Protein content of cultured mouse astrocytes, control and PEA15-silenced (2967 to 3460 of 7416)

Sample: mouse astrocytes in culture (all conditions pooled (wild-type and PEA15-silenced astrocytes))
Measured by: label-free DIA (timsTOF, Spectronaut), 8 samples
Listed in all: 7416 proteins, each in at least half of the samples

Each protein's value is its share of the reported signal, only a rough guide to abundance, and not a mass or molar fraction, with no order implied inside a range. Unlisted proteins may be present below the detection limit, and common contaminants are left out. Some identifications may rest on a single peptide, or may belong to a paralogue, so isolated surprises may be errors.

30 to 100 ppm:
Abca3 – Phospholipid-transporting ATPase ABCA3
Abcc3 – ATP-binding cassette sub-family C member 3
Abracl – Costars family protein ABRACL
Acap2 – Arf-GAP with coiled-coil, ANK repeat and PH domain-containing protein 2
Acot11 – Acyl-coenzyme A thioesterase 11
Acsf3 – Malonate--CoA ligase ACSF3, mitochondrial
Acsl4 – Long-chain-fatty-acid--CoA ligase 4
Acsl5 – Long-chain-fatty-acid--CoA ligase 5
Adam7 – Disintegrin and metalloproteinase domain-containing protein 7
Adar – Double-stranded RNA-specific adenosine deaminase
Adissp – Adipose-secreted signaling protein
Afg3l2 – Mitochondrial inner membrane m-AAA protease component AFG3L2
Aif1l – Allograft inflammatory factor 1-like
Akr1b8 – Aldose reductase-related protein 2
Alg1 – Chitobiosyldiphosphodolichol beta-mannosyltransferase
Alg10b – Dol-P-Glc:Glc(2)Man(9)GlcNAc(2)-PP-Dol alpha-1,2-glucosyltransferase
Alg13 – UDP-N-acetylglucosamine transferase subunit ALG13
Anapc1 – Anaphase-promoting complex subunit 1
Anapc5 – Anaphase-promoting complex subunit 5
Ankrd40 – Ankyrin repeat domain-containing protein 40
Ankrd44 – Serine/threonine-protein phosphatase 6 regulatory ankyrin repeat subunit B
Ap3s1 – AP-3 complex subunit sigma-1
Apbb1 – Amyloid beta precursor protein binding family B member 1
App – Amyloid-beta precursor protein
Arfgef1 – Brefeldin A-inhibited guanine nucleotide-exchange protein 1
Arhgef40 – Rho guanine nucleotide exchange factor 40
Arhgef7 – Rho guanine nucleotide exchange factor 7
Arih1 – E3 ubiquitin-protein ligase ARIH1
Arrb1 – Beta-arrestin-1
Arsk – Arylsulfatase K
Ash2l – Set1/Ash2 histone methyltransferase complex subunit ASH2
Atad3a – ATPase family AAA domain-containing protein 3A
Atp6v1h – V-type proton ATPase subunit H
Atxn1 – Ataxin-1
Atxn10 – Ataxin-10
Auh – Methylglutaconyl-CoA hydratase, mitochondrial
B4galnt1 – Beta-1,4 N-acetylgalactosaminyltransferase 1
Bach1 – Transcription regulator protein BACH1
Bcat2 – Branched-chain-amino-acid aminotransferase, mitochondrial
Bckdhb – 2-oxoisovalerate dehydrogenase subunit beta, mitochondrial
Bcs1l – Mitochondrial chaperone BCS1
Bet1 – BET1 homolog
Bloc1s5 – Biogenesis of lysosome-related organelles complex 1 subunit 5
Brd3 – Bromodomain-containing protein 3
Btd – Biotinidase
Btf3 – Transcription factor BTF3
Bud31 – Protein BUD31 homolog
Bysl – Bystin
C4b – Complement C4-B
Cadm3 – Cell adhesion molecule 3
Camk1d – Calcium/calmodulin-dependent protein kinase type 1D
Carmil1 – F-actin-uncapping protein LRRC16A
Casp3 – Caspase-3
Casp8 – Caspase-8
Cav2 – Caveolin-2
Cbr3 – Carbonyl reductase [NADPH] 3
Cbx5 – Chromobox protein homolog 5
Cbx8 – Chromobox protein homolog 8
Ccdc124 – Coiled-coil domain-containing protein 124
Ccz1 – Vacuolar fusion protein CCZ1 homolog
Cd2bp2 – CD2 antigen cytoplasmic tail-binding protein 2
Cdc16 – Cell division cycle protein 16 homolog
Cdc23 – Cell division cycle protein 23 homolog
Cdc42ep1 – Cdc42 effector protein 1
Cdc5l – Cell division cycle 5-like protein
Cdk11b – Cyclin-dependent kinase 11B
Cdk4 – Cyclin-dependent kinase 4
Cdk5rap3 – CDK5 regulatory subunit-associated protein 3
Cers1 – Ceramide synthase 1
Cetn2 – Centrin-2
Cetn4 – Centrin-4
Cfap20 – Cilia- and flagella-associated protein 20
Cfap36 – Cilia- and flagella-associated protein 36
Champ1 – Chromosome alignment-maintaining phosphoprotein 1
Chchd6 – MICOS complex subunit Mic25
Chd4 – Chromodomain-helicase-DNA-binding protein 4
Cherp – Calcium homeostasis endoplasmic reticulum protein
Chkb – Choline/ethanolamine kinase
Chst2 – Carbohydrate sulfotransferase 2
Cibar1 – CBY1-interacting BAR domain-containing protein 1
Cmbl – Carboxymethylenebutenolidase homolog
Cmtr1 – Cap-specific mRNA (nucleoside-2'-O-)-methyltransferase 1
Cnot3 – CCR4-NOT transcription complex subunit 3
Cnpy3 – Protein canopy homolog 3
Cntn1 – Contactin-1
Coa6 – Cytochrome c oxidase assembly factor 6 homolog
Commd8 – COMM domain-containing protein 8
Coq6 – Ubiquinone biosynthesis monooxygenase COQ6, mitochondrial
Coro2b – Coronin-2B
Cript – Cysteine-rich PDZ-binding protein
Crtap – Cartilage-associated protein
Crtc2 – CREB-regulated transcription coactivator 2
Cryzl1 – Quinone oxidoreductase-like protein 1
Csdc2 – Cold shock domain-containing protein C2
Cse1l – Exportin-2
Cstf1 – Cleavage stimulation factor subunit 1
Ctsf – Cathepsin F
Cttnbp2nl – CTTNBP2 N-terminal-like protein
Cul2 – Cullin-2
Cxadr – Coxsackievirus and adenovirus receptor homolog
Cyb5r1 – NADH-cytochrome b5 reductase 1
Cyld – Ubiquitin carboxyl-terminal hydrolase CYLD
Dab2ip – Disabled homolog 2-interacting protein
Dap – Death-associated protein 1
Ddo – D-aspartate oxidase
Ddx39a – ATP-dependent RNA helicase DDX39A
Dgke – Diacylglycerol kinase epsilon
Dhrs7 – Dehydrogenase/reductase SDR family member 7
Dhx29 – ATP-dependent RNA helicase DHX29
Dhx32 – Putative pre-mRNA-splicing factor ATP-dependent RNA helicase DHX32
Dhx36 – ATP-dependent DNA/RNA helicase DHX36
Dhx8 – ATP-dependent RNA helicase DHX8
Dlgap4 – Disks large-associated protein 4
Dmd – Dystrophin
Dnttip2 – Deoxynucleotidyltransferase terminal-interacting protein 2
Dock10 – Dedicator of cytokinesis protein 10
Dock8 – Dedicator of cytokinesis protein 8
Dohh – Deoxyhypusine hydroxylase
Dpcd – Protein DPCD
Dpysl5 – Dihydropyrimidinase-related protein 5
Dtd2 – D-aminoacyl-tRNA deacylase 2
Dxo – Decapping and exoribonuclease protein
Dym – Dymeclin
Dync1i1 – Cytoplasmic dynein 1 intermediate chain 1
Ebna1bp2 – Probable rRNA-processing protein EBP2
Edf1 – Endothelial differentiation-related factor 1
Eef1e1 – Eukaryotic translation elongation factor 1 epsilon-1
Efl1 – Elongation factor-like GTPase 1
Eif1ax – Eukaryotic translation initiation factor 1A, X-chromosomal
Eif1b – Eukaryotic translation initiation factor 1b
Eif4e2 – Eukaryotic translation initiation factor 4E type 2
Eif4h – Eukaryotic translation initiation factor 4H
Eif5a2 – Eukaryotic translation initiation factor 5A-2
Elovl5 – Very long chain fatty acid elongase 5
Emb – Embigin
Emc10 – ER membrane protein complex subunit 10
Emc6 – ER membrane protein complex subunit 6
Ensa – Alpha-endosulfine
Epha2 – Ephrin type-A receptor 2
Ephx2 – Bifunctional epoxide hydrolase 2
Epm2aip1 – EPM2A-interacting protein 1
Eri3 – ERI1 exoribonuclease 3
Etfbkmt – Electron transfer flavoprotein beta subunit lysine methyltransferase
Exoc5 – Exocyst complex component 5
Exoc8 – Exocyst complex component 8
Exosc5 – Exosome complex component RRP46
Exosc9 – Exosome complex component RRP45
Fam118b – Protein FAM118B
Fam234a – Protein FAM234A
Fam3c – Protein FAM3C
Fbxw8 – F-box/WD repeat-containing protein 8
Fdxr – NADPH:adrenodoxin oxidoreductase, mitochondrial
Fez1 – Fasciculation and elongation protein zeta-1
Fkbp9 – Peptidyl-prolyl cis-trans isomerase FKBP9
Fndc3a – Fibronectin type-III domain-containing protein 3A
Fndc3b – Fibronectin type III domain-containing protein 3B
Fnta – Protein farnesyltransferase/geranylgeranyltransferase type-1 subunit alpha
Frmd8 – FERM domain-containing protein 8
Fstl1 – Follistatin-related protein 1
Gab2 – GRB2-associated-binding protein 2
Gamt – Guanidinoacetate N-methyltransferase
Ganc – Neutral alpha-glucosidase C
Garem1 – GRB2-associated and regulator of MAPK protein
Gatad2a – Transcriptional repressor p66 alpha
Gatc – Glutamyl-tRNA(Gln) amidotransferase subunit C, mitochondrial
Gbe1 – 1,4-alpha-glucan-branching enzyme
Gca – Grancalcin
Gdpgp1 – GDP-D-glucose phosphorylase 1
Ggcx – Vitamin K-dependent gamma-carboxylase
Glb1l – Beta-galactosidase-1-like protein
Gmps – GMP synthase [glutamine-hydrolyzing]
Gnai1 – Guanine nucleotide-binding protein G(i) subunit alpha-1
Gne – Bifunctional UDP-N-acetylglucosamine 2-epimerase/N-acetylmannosamine kinase
Gng5 – Guanine nucleotide-binding protein G(I)/G(S)/G(O) subunit gamma-5
Gnl3l – Guanine nucleotide-binding protein-like 3-like protein
Golm2 – Protein GOLM2
Gpaa1 – GPI-anchor transamidase component GPAA1
Gpcpd1 – Glycerophosphocholine phosphodiesterase GPCPD1
Gpm6a – Neuronal membrane glycoprotein M6-a
Gpn2 – GPN-loop GTPase 2
Gpr107 – Protein GPR107
Gpx8 – Probable glutathione peroxidase 8
Gramd2b – GRAM domain-containing protein 2B
Gsdmd – Gasdermin-D
Gstt3 – Glutathione S-transferase theta-3
Gtf2e1 – General transcription factor IIE subunit 1
Guk1 – Guanylate kinase
H1-0 – Histone H1.0
Hagh – Hydroxyacylglutathione hydrolase, mitochondrial
Hdac1 – Histone deacetylase 1
Helz – Probable helicase with zinc finger domain
Hgh1 – Protein HGH1 homolog
Hmg20a – High mobility group protein 20A
Hopx – Homeodomain-only protein
Hpgd – 15-hydroxyprostaglandin dehydrogenase [NAD(+)]
Hsbp1 – Heat shock factor-binding protein 1
Htatip2 – Protein HTATIP2
Ifi30 – Gamma-interferon-inducible lysosomal thiol reductase
Ifit2 – Interferon-induced protein with tetratricopeptide repeats 2
Ifitm3 – Interferon-induced transmembrane protein 3
Ift43 – Intraflagellar transport protein 43 homolog
Ift70b – Intraflagellar transport protein 70B
Ift81 – Intraflagellar transport protein 81 homolog
Iglon5 – IgLON family member 5
Ik – Protein Red
Ikbip – Inhibitor of nuclear factor kappa-B kinase-interacting protein
Imp3 – U3 small nucleolar ribonucleoprotein protein IMP3
Ipo11 – Importin-11
Irak1 – Interleukin-1 receptor-associated kinase 1
Irak4 – Interleukin-1 receptor-associated kinase 4
Islr – Immunoglobulin superfamily containing leucine-rich repeat protein
Isyna1 – Inositol-3-phosphate synthase 1
Itga2 – Integrin alpha-2
Ivns1abp – Influenza virus NS1A-binding protein homolog
Jak1 – Tyrosine-protein kinase JAK1
Jpt2 – Jupiter microtubule associated homolog 2
Kctd8/Kctd16 – BTB/POZ domain-containing protein KCTD8
Kdm2a – Lysine-specific demethylase 2A
Kdm3b – Lysine-specific demethylase 3B
Khdrbs1 – KH domain-containing, RNA-binding, signal transduction-associated protein 1
Kiaa1671 – Uncharacterized protein KIAA1671
Kif3a – Kinesin-like protein KIF3A
Kif3b – Kinesin-like protein KIF3B
Kifc3 – Kinesin-like protein KIFC3
Klhl9 – Kelch-like protein 9
Lactb – Serine beta-lactamase-like protein LACTB, mitochondrial
Lemd2 – LEM domain-containing protein 2
Letmd1 – LETM1 domain-containing protein 1
Lig3 – DNA ligase 3
Lmf1 – Lipase maturation factor 1
Lpxn – Leupaxin
Lrba – Lipopolysaccharide-responsive and beige-like anchor protein
Lrrc20 – Leucine-rich repeat-containing protein 20
Lrrc8d – Volume-regulated anion channel subunit LRRC8D
Lsm2 – U6 snRNA-associated Sm-like protein LSm2
Lyar – Cell growth-regulating nucleolar protein
Lyplal1 – Lysophospholipase-like protein 1
Magt1 – Dolichyl-diphosphooligosaccharide--protein glycosyltransferase subunit MAGT1
Manf – Mesencephalic astrocyte-derived neurotrophic factor
Map4k5 – Mitogen-activated protein kinase kinase kinase kinase 5
Map6 – Microtubule-associated protein 6
Mapk10 – Mitogen-activated protein kinase 10
Mapk14 – Mitogen-activated protein kinase 14
Mapre3 – Microtubule-associated protein RP/EB family member 3
Mcmbp – Mini-chromosome maintenance complex-binding protein
Med17 – Mediator of RNA polymerase II transcription subunit 17
Med25 – Mediator of RNA polymerase II transcription subunit 25
Mettl1 – tRNA (guanine-N(7)-)-methyltransferase
Mettl21A – Protein N-lysine methyltransferase METTL21A
Mettl5 – rRNA N(6)-adenosine-methyltransferase METTL5
Mettl9 – Protein-L-histidine N-pros-methyltransferase
Mfge8 – Lactadherin
Mgll – Monoglyceride lipase
Mgrn1 – E3 ubiquitin-protein ligase MGRN1
Mia3 – Transport and Golgi organization protein 1 homolog
Mical1 – [F-actin]-monooxygenase MICAL1
Mif4gd – MIF4G domain-containing protein
Mmab – Corrinoid adenosyltransferase MMAB
Mndal – Myeloid cell nuclear differentiation antigen-like protein
Mob2 – MOB kinase activator 2
Morc2a – ATPase MORC2A
Mr1 – Major histocompatibility complex class I-related protein 1
Mrgbp – MRG/MORF4L-binding protein
Mri1 – Methylthioribose-1-phosphate isomerase
Mrpl13 – Large ribosomal subunit protein uL13m
Mrpl22 – Large ribosomal subunit protein uL22m
Mrpl24 – Large ribosomal subunit protein uL24m
Mrpl27 – Large ribosomal subunit protein bL27m
Mrpl41 – Large ribosomal subunit protein mL41
Mrpl47 – Large ribosomal subunit protein uL29m
Mrpl51 – Large ribosomal subunit protein mL51
Mrps33 – Small ribosomal subunit protein mS33
Mrrf – Ribosome-recycling factor, mitochondrial
Msra – Mitochondrial peptide methionine sulfoxide reductase
Mt3 – Metallothionein-3
Mtch1 – Mitochondrial carrier homolog 1
Mtmr12 – Myotubularin-related protein 12
Mtmr14 – Phosphatidylinositol-3,5-bisphosphate 3-phosphatase MTMR14
Mtmr2 – Phosphatidylinositol-3,5-bisphosphate 3-phosphatase MTMR2
Nadk – NAD kinase
Nckap1 – Nck-associated protein 1
Nde1 – Nuclear distribution protein nudE homolog 1
Ndel1 – Nuclear distribution protein nudE-like 1
Ndufaf2 – NADH dehydrogenase [ubiquinone] 1 alpha subcomplex assembly factor 2
Nek7 – Serine/threonine-protein kinase Nek7
Nelfb – Negative elongation factor B
Nelfcd – Negative elongation factor D
Nelfe – Negative elongation factor E
Nfib – Nuclear factor 1 B-type
Nfyc – Nuclear transcription factor Y subunit gamma
Nit1 – Deaminated glutathione amidase
Nmd3 – 60S ribosomal export protein NMD3
Nt5c2 – Cytosolic purine 5'-nucleotidase
Ntm – Neurotrimin
Ntmt1 – N-terminal Xaa-Pro-Lys N-methyltransferase 1
Nubp1 – Cytosolic Fe-S cluster assembly factor NUBP1
Nubp2 – Cytosolic Fe-S cluster assembly factor NUBP2
Nudcd2 – NudC domain-containing protein 2
Nudt3 – Diphosphoinositol polyphosphate phosphohydrolase 1
Nup35 – Nucleoporin NUP35
Odr4 – Protein odr-4 homolog
Oga – Protein O-GlcNAcase
Osbpl3 – Oxysterol-binding protein-related protein 3
Otud6b – Deubiquitinase OTUD6B
Ovca2 – Esterase OVCA2
Oxa1l – Mitochondrial inner membrane protein OXA1L
Oxsm – 3-oxoacyl-[acyl-carrier-protein] synthase, mitochondrial
P10404 – MLV-related proviral Env polyprotein
P4ha3 – Prolyl 4-hydroxylase subunit alpha-3
Pag1 – Phosphoprotein associated with glycosphingolipid-enriched microdomains 1
Paip1 – Polyadenylate-binding protein-interacting protein 1
Papola – Poly(A) polymerase alpha
Pard6b – Partitioning defective 6 homolog beta
Parg – Poly(ADP-ribose) glycohydrolase
Pcyox1l – Prenylcysteine oxidase 1-like
Pdcd4 – Programmed cell death protein 4
Pdhx – Pyruvate dehydrogenase protein X component, mitochondrial
Pdxk – Pyridoxal kinase
Pdxp – Chronophin
Pelo – Protein pelota homolog
Phax – Phosphorylated adapter RNA export protein
Phrf1 – PHD and RING finger domain-containing protein 1
Phyhipl – Phytanoyl-CoA hydroxylase-interacting protein-like
Piezo1 – Piezo-type mechanosensitive ion channel component 1
Pign – GPI ethanolamine phosphate transferase 1
Pip4p2 – Type 2 phosphatidylinositol 4,5-bisphosphate 4-phosphatase
Pkig – cAMP-dependent protein kinase inhibitor gamma
Pknox1 – Homeobox protein PKNOX1
Pla2g15 – Lysosomal phospholipase A and acyltransferase
Plcg1 – 1-phosphatidylinositol 4,5-bisphosphate phosphodiesterase gamma-1
Plgrkt – Plasminogen receptor (KT)
Plin2 – Perilipin-2
Pls1 – Plastin-1
Plxna1 – Plexin-A1
Pno1 – RNA-binding protein PNO1
Pnpla2 – Patatin-like phospholipase domain-containing protein 2
Podxl – Podocalyxin
Polr2d – DNA-directed RNA polymerase II subunit RPB4
Ppa2 – Inorganic pyrophosphatase 2, mitochondrial
Ppih – Peptidyl-prolyl cis-trans isomerase H
Ppil1 – Peptidyl-prolyl cis-trans isomerase-like 1
Ppm1e – Protein phosphatase 1E
Ppp1r12b – Protein phosphatase 1 regulatory subunit 12B
Ppp2r1b – Serine/threonine-protein phosphatase 2A 65 kDa regulatory subunit A beta isoform
Ppp2r2d – Serine/threonine-protein phosphatase 2A 55 kDa regulatory subunit B delta isoform
Ppp3ca – Protein phosphatase 3 catalytic subunit alpha
Ppp6r1 – Serine/threonine-protein phosphatase 6 regulatory subunit 1
Prelp – Prolargin
Prim1 – DNA primase small subunit
Prkd1 – Serine/threonine-protein kinase D1
Prom1 – Prominin-1
Prpf31 – U4/U6 small nuclear ribonucleoprotein Prp31
Psmb10 – Proteasome subunit beta type-10
Psmd14 – 26S proteasome non-ATPase regulatory subunit 14
Psme2 – Proteasome activator complex subunit 2
Psmg2 – Proteasome assembly chaperone 2
Ptbp3 – Polypyrimidine tract-binding protein 3
Ptdss2 – Phosphatidylserine synthase 2
Ptpmt1 – Phosphatidylglycerophosphatase and protein-tyrosine phosphatase 1
Ptpn13 – Tyrosine-protein phosphatase non-receptor type 13
Ptpn7 – Tyrosine-protein phosphatase non-receptor type 7
Ptprj – Receptor-type tyrosine-protein phosphatase eta
Ptprm – Receptor-type tyrosine-protein phosphatase mu
Pum2 – Pumilio homolog 2
Qtrt1 – Queuine tRNA-ribosyltransferase catalytic subunit 1
Rab13 – Ras-related protein Rab-13
Rabgap1l – Rab GTPase-activating protein 1-like
Rai14 – Ankycorbin
Rap2a – Ras-related protein Rap-2a
Rassf2 – Ras association domain-containing protein 2
Rassf4 – Ras association domain-containing protein 4
Rbm26 – RNA-binding protein 26
Rbsn – Rabenosyn-5
Rcn3 – Reticulocalbin-3
Reep3 – Receptor expression-enhancing protein 3
Rfc5 – Replication factor C subunit 5
Rilpl2 – RILP-like protein 2
Ripk1 – Receptor-interacting serine/threonine-protein kinase 1
Rmdn3 – Regulator of microtubule dynamics protein 3
Rpl35 – Large ribosomal subunit protein uL29
Rpp30 – Ribonuclease P protein subunit p30
Rprd2 – Regulation of nuclear pre-mRNA domain-containing protein 2
Rrm2 – Ribonucleoside-diphosphate reductase subunit M2
Rrp12 – RRP12-like protein
Rsph4a – Radial spoke head protein 4 homolog A
Rsph9 – Radial spoke head protein 9 homolog
Rusf1 – RUS family member 1
S1pr1 – Sphingosine 1-phosphate receptor 1
Samd4b – Protein Smaug homolog 2
Sart1 – U4/U6.U5 tri-snRNP-associated protein 1
Sbds – Ribosome maturation protein SBDS
Scaf8 – SR-related and CTD-associated factor 8
Sdhaf2 – Succinate dehydrogenase assembly factor 2, mitochondrial
Sec11c – Signal peptidase complex catalytic subunit SEC11C
Selenom – Selenoprotein M
Serinc3 – Serine incorporator 3
Sh3bgrl2 – SH3 domain-binding glutamic acid-rich-like protein 2
Sh3kbp1 – SH3 domain-containing kinase-binding protein 1
Shoc2 – Leucine-rich repeat protein SHOC-2
Shroom2 – Protein Shroom2
Slc1a2 – Excitatory amino acid transporter 2
Slc22a4 – Solute carrier family 22 member 4
Slc25a20 – Mitochondrial carnitine/acylcarnitine carrier protein
Slc25a25 – Mitochondrial adenyl nucleotide antiporter SLC25A25
Slc30a1 – Proton-coupled zinc antiporter SLC30A1
Slc35e1 – Solute carrier family 35 member E1
Slc38a7 – Sodium-coupled neutral amino acid transporter 7
Slc4a7 – Sodium bicarbonate cotransporter 3
Slc7a6 – Y+L amino acid transporter 2
Slco1a5 – Solute carrier organic anion transporter family member 1A5
Smad3 – Mothers against decapentaplegic homolog 3
Smc4 – Structural maintenance of chromosomes protein 4
Smim8 – Small integral membrane protein 8
Smpd2 – Sphingomyelin phosphodiesterase 2
Snx14 – Sorting nexin-14
Snx17 – Sorting nexin-17
Snx33 – Sorting nexin-33
Sort1 – Sortilin
Sp1 – Transcription factor Sp1
Sparcl1 – SPARC-like protein 1
Spns1 – Protein spinster homolog 1
Ssr1 – Translocon-associated protein subunit alpha
Ssu72 – RNA polymerase II subunit A C-terminal domain phosphatase SSU72
Stk4 – Serine/threonine-protein kinase 4
Stub1 – E3 ubiquitin-protein ligase CHIP
Stx8 – Syntaxin-8
Stxbp1 – Syntaxin-binding protein 1
Supt6h – Transcription elongation factor SPT6
Syne2 – Nesprin-2
Synj2bp – Synaptojanin-2-binding protein
Tacc3 – Transforming acidic coiled-coil-containing protein 3
Tbc1d31 – TBC1 domain family member 31
Tbc1d7 – TBC1 domain family member 7
Tbcb – Tubulin-folding cofactor B
Tbxas1 – Thromboxane-A synthase
Tcp11l1 – T-complex protein 11-like protein 1
Tdrd7 – Tudor domain-containing protein 7
Tfam – Transcription factor A, mitochondrial
Tia1 – Cytotoxic granule associated RNA binding protein TIA1
Timm29 – Mitochondrial import inner membrane translocase subunit Tim29
Tk2 – Thymidine kinase 2, mitochondrial
Tm7sf3 – Transmembrane 7 superfamily member 3
Tmbim6 – Bax inhibitor 1
Tmed1 – Transmembrane emp24 domain-containing protein 1
Tmem106b – Transmembrane protein 106B
Tmem201 – Transmembrane protein 201
Tomm40l – Mitochondrial import receptor subunit TOM40B
Tor1a – Torsin-1A
Tor3a – Torsin-3A
Tpmt – Thiopurine S-methyltransferase
Trim46 – Tripartite motif-containing protein 46
Trim47 – E3 ubiquitin-protein ligase TRIM47
Trir – Telomerase RNA component interacting RNase
Tsen34 – tRNA-splicing endonuclease subunit Sen34
Tspan3 – Tetraspanin-3
Tspan7 – Tetraspanin-7
Ttc28 – Tetratricopeptide repeat protein 28
Ttc39c – Tetratricopeptide repeat protein 39C
Ttn – Titin
Tubal3 – Tubulin alpha chain-like 3
Tulp3 – Tubby-related protein 3
Tusc3 – Dolichyl-diphosphooligosaccharide--protein glycosyltransferase subunit TUSC3
Txndc15 – Thioredoxin domain-containing protein 15
Tyms – Thymidylate synthase
Ube2g1 – Ubiquitin-conjugating enzyme E2 G1
Ube2h – Ubiquitin-conjugating enzyme E2 H
Ufsp2 – Ufm1-specific protease 2
Umps – Uridine 5'-monophosphate synthase
Upf2 – Regulator of nonsense transcripts 2
Usp15 – Ubiquitin carboxyl-terminal hydrolase 15
Usp7 – Ubiquitin carboxyl-terminal hydrolase 7
Utp23 – rRNA-processing protein UTP23 homolog
Vamp4 – Vesicle-associated membrane protein 4
Vipas39 – Spermatogenesis-defective protein 39 homolog
Vkorc1l1 – Vitamin K epoxide reductase complex subunit 1-like protein 1
Vps28 – Vacuolar protein sorting-associated protein 28 homolog
Vps37c – Vacuolar protein sorting-associated protein 37C
Vps50 – Syndetin
Vps52 – Vacuolar protein sorting-associated protein 52 homolog
Vrk2 – Serine/threonine-protein kinase VRK2
Wbp2 – WW domain-binding protein 2
Wdr12 – Ribosome biogenesis protein WDR12
Wdr26 – WD repeat-containing protein 26
Wdr45b – WD repeat domain phosphoinositide-interacting protein 3
Wdr7 – WD repeat-containing protein 7
Wdr82 – WD repeat-containing protein 82
Xpnpep3 – Xaa-Pro aminopeptidase 3
Xrn2 – 5'-3' exoribonuclease 2
Ythdc2 – 3'-5' RNA helicase YTHDC2
Zbtb8os – Protein archease
Zc3hav1 – Zinc finger CCCH-type antiviral protein 1
Zc3hc1 – Zinc finger C3HC-type protein 1
Znf22 – Zinc finger protein 22
Zyx – Zyxin